== TG 16:1_18:1_20:3 ==

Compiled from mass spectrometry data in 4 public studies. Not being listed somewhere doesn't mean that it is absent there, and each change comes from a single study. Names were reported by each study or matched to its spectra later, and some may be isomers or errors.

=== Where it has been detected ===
Abram cells (Canis lupus familiaris): 1 study
Angus cells (Canis lupus familiaris): 1 study
C2 cells (Canis lupus familiaris): 1 study
CML6M cells (Canis lupus familiaris): 1 study
CMT12 cells (Canis lupus familiaris): 1 study
CMT27 cells (Canis lupus familiaris): 1 study
D17 cells (Canis lupus familiaris): 1 study
Den-HSA cells (Canis lupus familiaris): 1 study
Gracie cells (Canis lupus familiaris): 1 study
HMPOS cells (Canis lupus familiaris): 1 study
Jones cells (Canis lupus familiaris): 1 study
Moresco cells (Canis lupus familiaris): 1 study
Nike cells (Canis lupus familiaris): 1 study
OSA8 cells (Canis lupus familiaris): 1 study
Tyler1 cells (Canis lupus familiaris): 1 study
Yamane cells (Canis lupus familiaris): 1 study
HEK293 cells (Homo sapiens): 1 study
U2OS cells (Homo sapiens): 1 study

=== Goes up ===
primary human subcutaneous white preadipocytes expanded in culture and differentiated into adipocytes | 3 days after induction of differentiation vs preadipocytes | 4.7× (n=3)